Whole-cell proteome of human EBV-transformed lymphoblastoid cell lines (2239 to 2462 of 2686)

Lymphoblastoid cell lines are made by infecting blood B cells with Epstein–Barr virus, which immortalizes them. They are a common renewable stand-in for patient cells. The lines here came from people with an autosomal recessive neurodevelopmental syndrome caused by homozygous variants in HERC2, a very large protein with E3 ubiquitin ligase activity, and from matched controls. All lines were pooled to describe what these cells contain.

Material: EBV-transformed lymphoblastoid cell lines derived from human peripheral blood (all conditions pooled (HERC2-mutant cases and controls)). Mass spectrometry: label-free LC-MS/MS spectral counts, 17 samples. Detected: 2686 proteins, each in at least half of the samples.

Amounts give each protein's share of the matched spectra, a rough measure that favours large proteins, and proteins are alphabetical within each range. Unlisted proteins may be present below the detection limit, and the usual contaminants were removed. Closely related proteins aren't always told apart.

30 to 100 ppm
gene	description
ACSF3	Malonate--CoA ligase ACSF3, mitochondrial
ACSS1	Acetyl-coenzyme A synthetase 2-like, mitochondrial
ADAM10	Disintegrin and metalloproteinase domain-containing protein 10
ADD3	Gamma-adducin
ADNP	Activity-dependent neuroprotector homeobox protein
AGL	Glycogen debranching enzyme
AGPAT3	1-acyl-sn-glycerol-3-phosphate acyltransferase gamma
AHCTF1	Protein ELYS
AKAP8L	A-kinase anchor protein 8-like
AKAP9	A-kinase anchor protein 9
ALG1	Chitobiosyldiphosphodolichol beta-mannosyltransferase
APOL2	Apolipoprotein L2
ATAD1	Outer mitochondrial transmembrane helix translocase
ATP13A1	Endoplasmic reticulum transmembrane helix translocase
ATP5ME	ATP synthase F(0) complex subunit e, mitochondrial
ATP6V1G1	V-type proton ATPase subunit G 1
BIRC6	Dual E2 ubiquitin-conjugating enzyme/E3 ubiquitin-protein ligase BIRC6
CAB39L	Calcium-binding protein 39-like
CD226	CD226 antigen
CD79B	B-cell antigen receptor complex-associated protein beta chain
CDK5	Cyclin-dependent kinase 5
CDK9	Cyclin-dependent kinase 9
CEBPZ	CCAAT/enhancer-binding protein zeta
CFAP20	Cilia- and flagella-associated protein 20
CFDP1	Craniofacial development protein 1
CHMP2A	Charged multivesicular body protein 2a
CHMP7	Charged multivesicular body protein 7
CHTOP	Chromatin target of PRMT1 protein
CISD2	CDGSH iron-sulfur domain-containing protein 2
CLTB	Clathrin light chain B
CNOT9	CCR4-NOT transcription complex subunit 9
COMMD8	COMM domain-containing protein 8
COPS9	COP9 signalosome complex subunit 9
COQ9	Ubiquinone biosynthesis protein COQ9, mitochondrial
COX15	Heme A synthase COX15
COX17	Cytochrome c oxidase copper chaperone
COX7A2	Cytochrome c oxidase subunit 7A2, mitochondrial
CRYBG1	Beta/gamma crystallin domain-containing protein 1
CTCF	Transcriptional repressor CTCF
CUL4A	Cullin-4A
CWC27	Spliceosome-associated protein CWC27 homolog
CYTH1	Cytohesin-1
DCAF1	DDB1- and CUL4-associated factor 1
DCAF7	DDB1- and CUL4-associated factor 7
DCTD	Deoxycytidylate deaminase
DDX51	ATP-dependent RNA helicase DDX51
DIP2B	Disco-interacting protein 2 homolog B
DNM3	Dynamin-3
DNTTIP2	Deoxynucleotidyltransferase terminal-interacting protein 2
DR1	Protein Dr1
ECI2	Enoyl-CoA delta isomerase 2
EIF4E2	Eukaryotic translation initiation factor 4E type 2
EIF4EBP2	Eukaryotic translation initiation factor 4E-binding protein 2
EMG1	Ribosomal RNA small subunit methyltransferase NEP1
EXOSC1	Exosome complex component CSL4
F11R	Junctional adhesion molecule A
FAHD1	Oxaloacetate tautomerase FAHD1, mitochondrial
FAM91A1	Protein FAM91A1
FASTKD2	FAST kinase domain-containing protein 2, mitochondrial
FAU	Ubiquitin-like FUBI-ribosomal protein eS30 fusion protein
FOCAD	Focadhesin
FUNDC2	FUN14 domain-containing protein 2
GABPA	GA-binding protein alpha chain
GAK	Cyclin-G-associated kinase
GATAD2B	Transcriptional repressor p66-beta
GFUS	GDP-L-fucose synthase
GINS3	DNA replication complex GINS protein PSF3
GNG2	Guanine nucleotide-binding protein G(I)/G(S)/G(O) subunit gamma-2
GPR183	G-protein coupled receptor 183
GTF3C3	General transcription factor 3C polypeptide 3
HIKESHI	Protein Hikeshi
HINT2	Adenosine 5'-monophosphoramidase HINT2
HLA-DQA2	HLA class II histocompatibility antigen, DQ alpha 2 chain
HOOK3	Protein Hook homolog 3
HSPBP1	Hsp70-binding protein 1
IAH1	Isoamyl acetate-hydrolyzing esterase 1 homolog
IGBP1	Immunoglobulin-binding protein 1
IKBKG	NF-kappa-B essential modulator
INTS13	Integrator complex subunit 13
INTS14	Integrator complex subunit 14
IRF3	Interferon regulatory factor 3
IRF9	Interferon regulatory factor 9
IRGQ	Immunity-related GTPase family Q protein
ITPR2	Inositol 1,4,5-trisphosphate-gated calcium channel ITPR2
JAGN1	Protein jagunal homolog 1
KGD4	Alpha-ketoglutarate dehydrogenase component 4
KPNA1	Importin subunit alpha-5
KYNU	Kynureninase
LAGE3	EKC/KEOPS complex subunit LAGE3
LGALS9B	Galectin-9B
LILRB1	Leukocyte immunoglobulin-like receptor subfamily B member 1
LNPK	Endoplasmic reticulum junction formation protein lunapark
LSM4	U6 snRNA-associated Sm-like protein LSm4
LYPLAL1	Lysophospholipase-like protein 1
MBD1	Methyl-CpG-binding domain protein 1
MBD3	Methyl-CpG-binding domain protein 3
MCFD2	Multiple coagulation factor deficiency protein 2
METTL1	tRNA (guanine-N(7)-)-methyltransferase
MGST1	Microsomal glutathione S-transferase 1
MMAB	Corrinoid adenosyltransferase MMAB
MOB3A	MOB kinase activator 3A
MORF4L1	Mortality factor 4-like protein 1
MRM3	rRNA methyltransferase 3, mitochondrial
MRPL21	Large ribosomal subunit protein bL21m
MRPL23	Large ribosomal subunit protein uL23m
MRPL48	Large ribosomal subunit protein mL48
MRPS25	Small ribosomal subunit protein mS25
MRPS26	Small ribosomal subunit protein mS26
MRPS9	Small ribosomal subunit protein uS9m
MT-ND4	NADH-ubiquinone oxidoreductase chain 4
MTA1	Metastasis-associated protein MTA1
MYCBP	c-Myc-binding protein
MYH11	Myosin-11
NBN	Nibrin
NDUFA12	NADH dehydrogenase [ubiquinone] 1 alpha subcomplex subunit 12
NDUFAF3	NADH dehydrogenase [ubiquinone] 1 alpha subcomplex assembly factor 3
NDUFAF4	NADH dehydrogenase [ubiquinone] 1 alpha subcomplex assembly factor 4
NDUFB9	NADH dehydrogenase [ubiquinone] 1 beta subcomplex subunit 9
NDUFS6	NADH dehydrogenase [ubiquinone] iron-sulfur protein 6, mitochondrial
NELFCD	Negative elongation factor C/D
NGLY1	Peptide-N(4)-(N-acetyl-beta-glucosaminyl)asparagine amidase
NIPBL	Nipped-B-like protein
NOL10	Nucleolar protein 10
NOL7	U3 small nucleolar RNA-associated protein NOL7
NOL9	Polynucleotide 5'-hydroxyl-kinase NOL9
NOP16	Nucleolar protein 16
NUDT2	Bis(5'-nucleosyl)-tetraphosphatase [asymmetrical]
ORC5	Origin recognition complex subunit 5
OXA1L	Mitochondrial inner membrane protein OXA1L
PAK1	Serine/threonine-protein kinase PAK 1
PAK1IP1	p21-activated protein kinase-interacting protein 1
PCBD1	Pterin-4-alpha-carbinolamine dehydratase
PCYT2	Ethanolamine-phosphate cytidylyltransferase
PELO	Protein pelota homolog
PEX11B	Peroxisomal membrane protein 11B
PIGU	GPI-anchor transamidase component PIGU
PIH1D1	PIH1 domain-containing protein 1
PIK3R4	Phosphoinositide 3-kinase regulatory subunit 4
POGZ	Pogo transposable element with ZNF domain
POLR2E	DNA-directed RNA polymerases I, II, and III subunit RPABC1
PPAN	Suppressor of SWI4 1 homolog
PPIE	Peptidyl-prolyl cis-trans isomerase E
PRIM2	DNA primase large subunit
PTMS	Parathymosin
PURB	Transcriptional regulator protein Pur-beta
QDPR	Dihydropteridine reductase
QRICH1	Transcriptional regulator QRICH1
RAC1	Ras-related C3 botulinum toxin substrate 1
RALYL	RNA-binding Raly-like protein
RBM42	RNA-binding protein 42
RCN2	Reticulocalbin-2
REL	Proto-oncogene c-Rel
REPS1	RalBP1-associated Eps domain-containing protein 1
RHOC	Rho-related GTP-binding protein RhoC
RHOT2	Mitochondrial Rho GTPase 2
RIC8A	Chaperone Ric-8A
RPS4Y1	Small ribosomal subunit protein eS4, Y isoform 1
RSF1	Remodeling and spacing factor 1
RTF2	Replication termination factor 2
RUNX3	Runt-related transcription factor 3
RUSF1	RUS family member 1
SAFB2	Scaffold attachment factor B2
SARS2	Serine--tRNA ligase, mitochondrial
SCAF11	Protein SCAF11
SCYL1	N-terminal kinase-like protein
SEC24D	Protein transport protein Sec24D
SELENOH	Selenoprotein H
SEMA4D	Semaphorin-4D
SEMA7A	Semaphorin-7A
SENP3	Sentrin-specific protease 3
SF3B6	Splicing factor 3B subunit 6
SIPA1	Signal-induced proliferation-associated protein 1
SLC25A13	Electrogenic aspartate/glutamate antiporter SLC25A13, mitochondrial
SLC4A7	Sodium bicarbonate cotransporter 3
SMAP2	Stromal membrane-associated protein 2
SMARCB1	SWI/SNF-related matrix-associated actin-dependent regulator of chromatin subfamily B member 1
SMARCD1	SWI/SNF-related matrix-associated actin-dependent regulator of chromatin subfamily D member 1
SRC	Proto-oncogene tyrosine-protein kinase Src
SREK1	Splicing regulatory glutamine/lysine-rich protein 1
SRGN	Serglycin
SRSF10	Serine/arginine-rich splicing factor 10
STAP1	Signal-transducing adaptor protein 1
STX11	Syntaxin-11
STX6	Syntaxin-6
SUMO1	Small ubiquitin-related modifier 1
SUPT6H	Transcription elongation factor SPT6
TAOK3	Serine/threonine-protein kinase TAO3
TBC1D9B	TBC1 domain family member 9B
TBK1	Serine/threonine-protein kinase TBK1
TFCP2	Alpha-globin transcription factor CP2
THOC1	THO complex subunit 1
THOC6	THO complex subunit 6
THYN1	Thymocyte nuclear protein 1
TIMM10	Mitochondrial import inner membrane translocase subunit Tim10
TIMM17B	Mitochondrial import inner membrane translocase subunit Tim17-B
TIMM9	Mitochondrial import inner membrane translocase subunit Tim9
TK1	Thymidine kinase, cytosolic
TMEM205	Transmembrane protein 205
TMEM214	Transmembrane protein 214
TMEM30A	Cell cycle control protein 50A
TMEM33	Transmembrane protein 33
TNIP1	TNFAIP3-interacting protein 1
TRABD	TraB domain-containing protein
TRIM21	E3 ubiquitin-protein ligase TRIM21
TRIP13	Pachytene checkpoint protein 2 homolog
TRIR	Telomerase RNA component interacting RNase
TSPO	Translocator protein
TTI1	TELO2-interacting protein 1 homolog
TUBA1A	Tubulin alpha-1A chain
TUBB4A	Tubulin beta-4A chain
TXLNA	Alpha-taxilin
TXNDC12	Thioredoxin domain-containing protein 12
TYMS	Thymidylate synthase
UBAC1	Ubiquitin-associated domain-containing protein 1
UBL5	Ubiquitin-like protein 5
UBQLN4	Ubiquilin-4
UCHL1	Ubiquitin carboxyl-terminal hydrolase isozyme L1
UFD1	Ubiquitin recognition factor in ER-associated degradation protein 1
USP19	Ubiquitin carboxyl-terminal hydrolase 19
UTP15	U3 small nucleolar RNA-associated protein 15 homolog
UTP6	U3 small nucleolar RNA-associated protein 6 homolog
VAC14	Protein VAC14 homolog
YTHDF2	YTH domain-containing family protein 2
ZC3H14	Zinc finger CCCH domain-containing protein 14